Title: Homo sapiens ORMDL3 (ORM1-like protein 3)

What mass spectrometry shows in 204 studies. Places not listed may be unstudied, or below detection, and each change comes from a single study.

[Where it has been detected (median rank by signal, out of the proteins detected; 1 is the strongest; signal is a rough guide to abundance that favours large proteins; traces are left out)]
• pancreatic duct-like organoids: rank 600 of 4200 (1 study)
• CD8+ CAR-T cells: rank 1400 of 6400 (1 study)
• OE33 cells: rank 1400 of 5500 (1 study)
• jejunal enteroids: rank 1600 of 6700 (1 study)
• KM12C cells: rank 1800 of 6800 (1 study)
• articular chondrocytes: rank 1900 of 7200 (1 study)
• CD4+ CAR-T cells: rank 1700 of 5100 (1 study)
• T cells: rank 1700 of 4800 (2 studies, 1100 to 2300)
• myotubes: rank 1700 of 4800 (1 study)
• LPS141 cells: rank 2100 of 6600 (1 study)
• hepatic progenitor cells: rank 1500 of 3400 (1 study)
• hepatic stellate cells: rank 2100 of 6400 (1 study)
• colon goblet cells: rank 2200 of 6800 (1 study)
• blood: rank 1600 of 3400 (1 study)
• craniopharyngioma: rank 2000 of 5300 (1 study)
• KM12SM cells: rank 2300 of 6700 (1 study)
• thoracic aorta: rank 2300 of 6800 (1 study)
• H441 cells: rank 2500 of 7600 (1 study)
• proximal tubular epithelial cells: rank 2300 of 6400 (1 study)
• MV4-11 cells: rank 2500 of 7000 (2 studies, 2400 to 2600)
• Hs 578T cells: rank 2300 of 5800 (1 study)
• hepatocyte-like cells: rank 1800 of 3300 (1 study)
• transplanted colon organoids: rank 2100 of 4700 (1 study)
• SK-N-BE(2) cells: rank 2800 of 7600 (1 study)
• hepatocytes: rank 2100 of 4500 (5 studies, 1300 to 2300)
• SW620 cells: rank 2700 of 6800 (1 study)
• liver metastasis: rank 2800 of 7000 (1 study)
• kidney: rank 2600 of 6400 (1 study)
• Caco-2 cells: rank 2300 of 4700 (2 studies)
• CaOV3 cells: rank 2400 of 5000 (1 study)
• peripheral blood mononuclear cells: rank 2800 of 6600 (1 study)
• placental villi (Homo sapiens with Zika virus): rank 1900 of 3200 (1 study)
• placental villi: rank 2000 of 3200 (1 study)
• hepatocyte spheroids: rank 2000 of 3400 (2 studies, 1900 to 2100)
• colon organoids: rank 3100 of 7500 (1 study)
• HepG2 cells: rank 3100 of 7400 (10 studies, middle half 2400 to 4100)
• bile duct: rank 2400 of 4600 (1 study)
• skin tumor: rank 2900 of 6500 (1 study)
• JHOC-5 cells: rank 2600 of 5100 (1 study)
• NCI-H2030 cells: rank 2800 of 5600 (2 studies, 2000 to 3500)
• breast tumor: rank 3000 of 6700 (1 study)
• liver: rank 2500 of 4700 (8 studies, middle half 2100 to 2700)
• platelets: rank 2100 of 3100 (3 studies, 1500 to 2400)
• HPAC cells: rank 2900 of 6100 (1 study)
• rectal cancer: rank 2400 of 4000 (1 study)
• RCC4 cells: rank 3000 of 6300 (1 study)
• Calu-3 cells: rank 3300 of 7400 (2 studies, 2500 to 4000)
• Calu-3 cells (Homo sapiens with Severe acute respiratory syndrome coronavirus 2): rank 3300 of 7400 (4 studies, 1900 to 5200)
• subcutaneous adipose tissue: rank 2700 of 4800 (2 studies, 2200 to 3100)
• HepAD38 cells: rank 2500 of 4400 (1 study)
• primary hepatocytes: rank 2800 of 5400 (2 studies, 2600 to 3100)
• K562 cells: rank 3000 of 6200 (5 studies, 1500 to 5500)
• SW1990 cells: rank 3300 of 7000 (1 study)
• HAP1 cells: rank 3300 of 7100 (3 studies, 3300 to 5300)
• IGROV1 cells: rank 2800 of 5200 (1 study)
• SK-OV-3 cells: rank 2700 of 4900 (2 studies, 2600 to 2900)
• GP2d cells: rank 3200 of 6200 (1 study)
• enteroids: rank 3200 of 6300 (1 study)
• colorectal tumor: rank 4000 of 10000 (1 study)
• colon mucosa: rank 2800 of 4600 (2 studies)
• KURAMOCHI cells: rank 3000 of 5100 (1 study)
• Panc 10.05 cells: rank 3100 of 5500 (1 study)
• liver sinusoidal endothelial cells: rank 3500 of 6800 (1 study)
• blood platelets: rank 2700 of 4100 (1 study)
• skin fibroblasts: rank 3000 of 5000 (2 studies, 2200 to 3800)
• gingival fibroblasts (Homo sapiens with Human alphaherpesvirus 1): rank 3000 of 5200 (1 study)
• HT-1080 cells: rank 3400 of 6600 (2 studies, 2100 to 4700)
• MCF-7 cells: rank 3700 of 7400 (3 studies, 1900 to 4900)
• NIH:OVCAR-3 cells: rank 3000 of 4900 (1 study)
• A549 cells: rank 3800 of 7500 (3 studies, 3600 to 4100)
• cultured adipocytes: rank 3400 of 6000 (1 study)
• jejunal enterocytes: rank 3400 of 6200 (1 study)
• Huh7 cells: rank 4100 of 9000 (4 studies, 2400 to 6500)
• AsPC-1 cells: rank 3600 of 6700 (1 study)
• trophoblast stem cells: rank 2900 of 4400 (1 study)
• CD4+ T cells: rank 3900 of 7700 (1 study)
• PANC-1 cells: rank 3700 of 6600 (3 studies, 3400 to 4700)
• OVSAHO cells: rank 3200 of 5000 (1 study)
• jejunal mucosa: rank 3700 of 6400 (1 study)
• 22Rv1 cells: rank 3700 of 6300 (2 studies, 3000 to 4300)
• neutrophils: rank 3300 of 5000 (1 study)
• temporal cortex: rank 3400 of 5300 (1 study)
• SW1463 cells: rank 4300 of 8600 (1 study)
• ERα-CALUX cells: rank 3200 of 4700 (1 study)
• fibroblasts: rank 3700 of 6100 (2 studies, 2200 to 5100)
• iPSC-derived neurons: rank 4200 of 8100 (3 studies, 1700 to 4700)
• skin organoid epidermis: rank 4000 of 7100 (1 study)
• HFF-1 cells (Homo sapiens with Human betaherpesvirus 5): rank 3500 of 5100 (1 study)
• neural stem cells: rank 4500 of 8400 (2 studies, 2100 to 6900)
• dermal fibroblasts: rank 4200 of 7100 (2 studies, 3300 to 5100)
• MCF10A cells: rank 3900 of 6300 (1 study)
• A375 cells: rank 3600 of 5200 (1 study)
• SKOV3-IP1 cells: rank 4000 of 6300 (1 study)
• HFF-1 cells: rank 3700 of 5400 (1 study)
• sperm: rank 4100 of 6800 (2 studies, 2600 to 5600)
• HEK293 cells: rank 4300 of 7000 (11 studies, middle half 3500 to 4600)
• OECM-1 cells: rank 4200 of 6700 (1 study)
• HUVEC-CS cells: rank 4000 of 5900 (1 study)
• cultured cancer cells: rank 4800 of 8300 (1 study)
• HEK293T cells: rank 4100 of 6200 (3 studies, 4000 to 5300)
• lung adenocarcinoma cells: rank 4400 of 7100 (2 studies, 3200 to 5700)
• induced pluripotent stem cells: rank 4700 of 7900 (7 studies, 2600 to 5700)
• LS180 cells: rank 5600 of 11000 (1 study)
• cervical squamous cell carcinoma cells: rank 4300 of 6300 (1 study)
• RKO cells: rank 4600 of 7000 (1 study)
• MDA-MB-231 cells: rank 4900 of 8000 (2 studies, 3700 to 6000)
• LS1034 cells: rank 4900 of 7900 (1 study)
• embryoid bodies: rank 5400 of 9500 (1 study)
• iPSC-derived cardiac cells: rank 4600 of 6800 (1 study)
• HCT116 cells: rank 5100 of 8500 (4 studies, 3400 to 6800)
• prostate cancer cells: rank 5100 of 8400 (2 studies, 4000 to 6200)
• cerebral organoids: rank 4900 of 7700 (2 studies)
• endothelial colony forming cells: rank 5100 of 8300 (1 study)
• Ishikawa cells: rank 4700 of 6800 (1 study)
• SH-SY5Y cells: rank 4800 of 7000 (2 studies, 4300 to 5300)
• mammary xenograft tumor (Homo sapiens with Mus musculus): rank 5300 of 8100 (1 study)
• foreskin fibroblasts: rank 5100 of 7200 (1 study)
• LM2 cells: rank 5200 of 7400 (1 study)
• MDA-MB-468 cells: rank 6300 of 11000 (1 study)
• HaCaT cells: rank 5500 of 8400 (1 study)
• HMC3 cells: rank 5600 of 8200 (1 study)
• kidney tubular epithelial cells: rank 6100 of 9200 (1 study)
• iPSC-derived cardiomyocytes: rank 6700 of 11000 (1 study)
• T-REx-293 cells: rank 6200 of 8900 (1 study)
• SK-MEL-28 cells: rank 6900 of 11000 (1 study)

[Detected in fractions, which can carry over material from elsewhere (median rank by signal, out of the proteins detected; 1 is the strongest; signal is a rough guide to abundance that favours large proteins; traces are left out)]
• induced pluripotent stem cells, mitochondria-enriched membranes: rank 510 of 3300 (1 study)
• ARPE-19 cells, late endosomes: rank 470 of 2400 (1 study)
• IMR-90 cells, soluble fraction: rank 1100 of 7100 (1 study)
• SHEP21N cells, membranes: rank 800 of 3200 (1 study)
• Kelly cells, plasma membrane: rank 870 of 3400 (1 study)
• NBL-S cells, plasma membrane: rank 1100 of 4800 (1 study)
• NLF cells, plasma membrane: rank 1100 of 4300 (1 study)
• neuroblastoma xenograft, plasma membrane: rank 1100 of 4300 (1 study)
• SH-SY5Y cells, plasma membrane: rank 1200 of 4600 (1 study)
• SK-N-AS cells, plasma membrane: rank 1200 of 4400 (1 study)
• MDA-MB-231 cells, membranes: rank 1200 of 4300 (1 study)

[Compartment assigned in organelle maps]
• nucleus (UniProt gives endoplasmic reticulum): HEK293 cells, SGBS preadipocytes
• endoplasmic reticulum: Flp-In 293 cells
• nucleus, including nucleolus (UniProt gives endoplasmic reticulum): NCI-H322 cells
• mitochondrion (UniProt gives endoplasmic reticulum): SGBS adipocytes

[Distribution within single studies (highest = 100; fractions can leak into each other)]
• HCC1954 cells 100, HCC1569 cells 29, SK-BR-3 cells 28, HCC1187 cells 26, down to LCC2 cells 20
• hepatocytes 100, hepatic stellate cells 72, liver sinusoidal endothelial cells 20, Kupffer cells 15
• HPAC cells 100, Panc 10.05 cells 84, SW1990 cells 83, AsPC-1 cells 72, down to MIA PaCa-2 cells 24
• SNU-182 cells 100, HepG2 cells 100, Huh7 cells 88, Hep3B cells 85, down to PH5CH-LTm cells 45
• CaOV3 cells 100, SK-OV-3 cells 82, JHOC-5 cells 80, IGROV1 cells 66, down to ES-2 cells 23
• fractions of MDA-MB-231 cells: motile vesicles 100, large extracellular vesicles 67, blebbisomes 66, small extracellular vesicles 5

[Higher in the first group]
• ITM2B knockdown vs control, in migrasomes purified from human 786-O renal carcinoma cells: 1.7× (n=3)
• ancestral SARS-CoV-2 (3 days) vs not infected, in human Calu-3 lung adenocarcinoma cells: 1.3× (n=3)
• alpha variant SARS-CoV-2 (7 days) vs not infected, in human Calu-3 lung adenocarcinoma cells: 1.3× (n=3)
• development group (neonates and infants) vs children and adults, in brain microvessels isolated from post-mortem human cortex: 2× (n=10)
• LIN28B siRNA vs non-targeting control siRNA, in human Daoy medulloblastoma cells: 1.6× (n=3)
• rosiglitazone vs solvent control, in adipocytes differentiated in culture from stromal vascular fraction cells of human subcutaneous adipose tissue: 1.7× (n=7)
• HSV-1 infection 72 h vs 0 h, in human gingival fibroblasts cultured in vitro: 1.6× (n=3)
• chronic heat stress 39 °C for 4 days vs 37 °C, wild type, in human HEK293T cells: 1.8× (n=3)
• chronic heat stress 39 °C for 4 days vs 37 °C, Hsp90α knockout, in human HEK293T cells: 1.8× (n=3)
• day 12 of HC3X differentiation vs day 0 undifferentiated, in human induced pluripotent stem cells undergoing hepatogenic differentiation: 1.8× (n=4)
• day 1 vs day 0 of neuronal differentiation, in H9 human embryonic stem cells differentiating into induced neurons by NGN2 induction: 3.2× (n=2)
• day 2 vs day 0 of neuronal differentiation, in H9 human embryonic stem cells differentiating into induced neurons by NGN2 induction: 5× (n=2)
• day 4 vs day 0 of neuronal differentiation, in H9 human embryonic stem cells differentiating into induced neurons by NGN2 induction: 2.6× (n=2)
• day 6 vs day 0 of neuronal differentiation, in H9 human embryonic stem cells differentiating into induced neurons by NGN2 induction: 3.1× (n=2); this study has 4 more such comparisons
• day 17 of differentiation vs day 0, in human induced pluripotent stem cells differentiated into keratinocytes in culture: 3.4× (n=5)
• day 3 of neuronal differentiation vs undifferentiated iPSCs, in human KOLF2.1J iPSCs differentiated into neurons in culture: 1.7× (n=5)
• day 13 of differentiation vs day 0 iPSCs, in human Ff-I01 iPSCs differentiated into hepatocyte-like cells in 2D culture: 1.9× (n=3)
• day 17 of differentiation vs day 0 iPSCs, in human Ff-I01 iPSCs differentiated into hepatocyte-like cells in 2D culture: 3.5× (n=2)
• LNCaP prostate cancer cells vs benign RWPE-1 cells, both in MEM, in human LNCaP prostate cancer cells vs human RWPE-1 benign prostate epithelial cells: 2× (n=3)
• 10 nM R1881 vs ethanol vehicle, in human LNCaP cells grown in charcoal-stripped serum medium: 1.7× (n=3)
• long-term estrogen-deprived (LTED) cells in their own estrogen-free medium vs parental cells in normal medium, in human MCF7 breast cancer cells: 1.6× (n=3)
• long-term estrogen deprivation vs parental regular medium, in human MCF7 breast cancer cells: 1.9× (n=3)
• palbociclib (7 days) vs DMSO, in serum-containing medium, in human MDA-MB-231 breast cancer cells: 1.3× (n=2)
• formalin-fixed paraffin-embedded vs fresh frozen preservation, in WHO grade I meningioma tumour tissue from patients: 2× (n=8)
• PC3 prostate cancer cells vs benign RWPE-1 cells, both in MEM, in human PC3 prostate cancer cells vs human RWPE-1 benign prostate epithelial cells: 1.9× (n=3)
• palbociclib alone (enlarged) vs palbociclib plus Torin1 for 6 days, in human RPE1 cells arrested in G1 with palbociclib: 1.4× (n=3)
• enlarged cells vs contact-inhibited cells, both in palbociclib for 6 days, in human RPE1 cells arrested in G1 with palbociclib: 1.5× (n=3)
• 10 µM TCBPA vs DMSO (8 days), in in vitro differentiated human SGBS adipocytes: 1.5× (n=4)
• 3D culture vs 2D culture, in human SK-HEP-1 hepatocellular carcinoma cells: 1.6× (n=4)
• 500 nM decitabine vs untreated, in human SKOV3-IP1 ovarian cancer cells: 1.7× (n=3)
• Bardoxolone vs DMSO, in human U2OS cells: 1.5× (n=4)
• 1 nM R1881 for 28 h vs DMSO, in human VCaP prostate cancer cells after 2 days in hormone-deprived medium: quantified only in R1881 28 h (n=3)

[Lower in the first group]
• SARS-CoV-2 infection vs mock, in primary human brain astrocytes cultured from healthy cortical tissue: 1.4× (n=3)
• HIV-1 and SARS-CoV-2 co-infection vs mock, in primary human brain astrocytes cultured from healthy cortical tissue: 1.6× (n=3)
• prototypic OROV BeAn infection vs mock, in brain organoids derived from human induced pluripotent stem cells: 2.2× (n=3)
• novel reassortant OROV infection vs mock, in brain organoids derived from human induced pluripotent stem cells: 2.2× (n=3)
• SARS-CoV-2 infection (24 h) vs mock, in human Calu-3 cells: 2.2× (n=3)
• Torin vs DMSO, in cultured human cells (FamC set): 1.3× (n=4)
• embryoid bodies vs iPSCs, in embryoid bodies differentiated from human hi12 iPSCs vs human hi12 induced pluripotent stem cells: 1.6× (n=3)
• HNF4A DNA-binding domain deletion vs wild type, at day 16, in immature hepatocytes (day 16 of differentiation) derived from human embryonic stem cells: 1.5× (n=4)
• Inflachromene (5 days) vs untreated, in proliferative early-passage human IMR90 lung fibroblasts: 1.6× (n=3)
• day 14 of neuronal induction vs undifferentiated iPSCs, in human iPSC-derived cells carrying doxycycline-inducible NGN2, cultured feeder-free: 3× (n=3)
• passage 0 vs day 17 of differentiation, in human induced pluripotent stem cells differentiated into keratinocytes in culture: 1.9× (n=5)
• day 10 of neuronal differentiation vs undifferentiated iPSCs, in human KOLF2.1J iPSCs differentiated into neurons in culture: 1.8× (n=5)
• day 14 of neuronal differentiation vs undifferentiated iPSCs, in human KOLF2.1J iPSCs differentiated into neurons in culture: 2.5× (n=5)
• day 21 of neuronal differentiation vs undifferentiated iPSCs, in human KOLF2.1J iPSCs differentiated into neurons in culture: 1.9× (n=5)
• day 28 of neuronal differentiation vs undifferentiated iPSCs, in human KOLF2.1J iPSCs differentiated into neurons in culture: 2.5× (n=5)
• basal-out suspension culture vs Matrigel culture, both in differentiation medium for 6 days, in human jejunal enteroids derived from adult stem cells: 1.5× (n=4)
• apical-out suspension culture vs Matrigel culture, both in differentiation medium for 6 days, in human jejunal enteroids derived from adult stem cells: 1.9× (n=4)
• erdafitinib-resistant vs parental, in human JMSU1 bladder cancer cells: 1.6× (n=3)
• ruxolitinib vs untreated, both in hypoxia (1% O2), in mitochondria isolated from human MCF-7 cells: 4×
• E14 (1 µM, 18 h) vs DMSO, in human MM.1S multiple myeloma cells: 3.3× (n=4)
• 100 nM crenolanib vs DMSO control, in human MOLM-14 acute myeloid leukemia cells: 1.7× (n=3)
• IFN-γ (24 h) vs no IFN-γ, both with PTP4A1 siRNA, in human NCI-H1944 lung adenocarcinoma cells: 2.7× (n=3)
• IFN-γ (48 h) vs no IFN-γ, both with PTP4A1 siRNA, in human NCI-H1944 lung adenocarcinoma cells: 1.3× (n=3)
• chronic vs acute stimulation at day 8, in in vitro stimulated primary human T cells: 1.9× (n=3)
• temozolomide for 6 days vs untreated, in human U251 glioblastoma cells under continuous temozolomide treatment: 1.8× (n=5)

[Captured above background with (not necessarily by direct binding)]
• StcE E447D pull-down vs unenriched lysate, in StcE E447D mucin pull-downs from human Capan-2 pancreatic cancer cell lysate vs human Capan-2 pancreatic cancer cell lysate: 67× (n=3)
• OP-1 probe (10 µM) vs null probe (20 µM), in biotin-azide Neutravidin pull-downs of photo-crosslinked probe-labelled proteins from human SJSA-1 cells: quantified only in OP-1 probe (n=4)
• StcE E447D pull-down vs unenriched lysate, in StcE E447D mucin pull-downs from human SK-BR-3 breast cancer cell lysate vs human SK-BR-3 breast cancer cell lysate: 34× (n=3)

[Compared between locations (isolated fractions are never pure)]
• primary adipocytes vs stromal vascular fraction, in Homo sapiens: 1.6× higher (n=7)
• membrane/organelle fraction vs cytosol, resting cells, in Homo sapiens CD4+ T cells: 4.8× higher (n=3)
• KURAMOCHI vs CAOV3 cells, in Homo sapiens: 1.6× lower (n=6)
• liver sinusoidal endothelial cells vs hepatocytes, in Homo sapiens: 5× lower (n=3)
• MoVes vs small EVs, in extracellular vesicles from human MDA-MB-231 breast cancer cells: 19× higher (n=3)
• whole adipose tissue vs stromal vascular fraction, in Homo sapiens: 2.5× higher (n=7)